## Macaca mulatta FMOD Fibromodulin

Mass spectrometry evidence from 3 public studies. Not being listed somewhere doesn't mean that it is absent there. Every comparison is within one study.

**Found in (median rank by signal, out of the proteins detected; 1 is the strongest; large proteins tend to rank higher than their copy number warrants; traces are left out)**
aortic arch	rank 41 of 4800 (1 study)
ovary	rank 60 of 4400 (1 study)
carotid artery	rank 69 of 4500 (1 study)
uterus	rank 120 of 4800 (1 study)
femoral vein	rank 110 of 3300 (1 study)
femoral artery	rank 120 of 3500 (1 study)
skin of back	rank 520 of 5300 (1 study)
facial skin	rank 520 of 3400 (1 study)
fallopian tube	rank 830 of 6400 (1 study)
cerebrospinal fluid	rank 300 of 750 (1 study)
lung	rank 970 of 6200 (1 study)
cecum	rank 1200 of 6500 (1 study)
thyroid gland	rank 1200 of 5000 (1 study)
adrenal gland	rank 2200 of 7100 (1 study)
spleen	rank 2700 of 6400 (1 study)
ileocecum	rank 2500 of 5300 (1 study)
stomach	rank 2900 of 6600 (1 study)
thymus	rank 3900 of 6800 (1 study)
hippocampus	rank 3800 of 5800 (1 study)

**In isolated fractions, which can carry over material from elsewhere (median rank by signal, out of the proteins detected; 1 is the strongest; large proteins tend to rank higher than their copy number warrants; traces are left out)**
amniotic fluid, depleted of abundant proteins	rank 330 of 1300 (1 study)

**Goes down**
albumin-depleted amniotic fluid from pregnant rhesus macaques; gestation day 110 vs day 85: 1.9-fold (n=7)
albumin-depleted amniotic fluid from pregnant rhesus macaques; gestation day 135 vs day 85: 1.8-fold (n=7)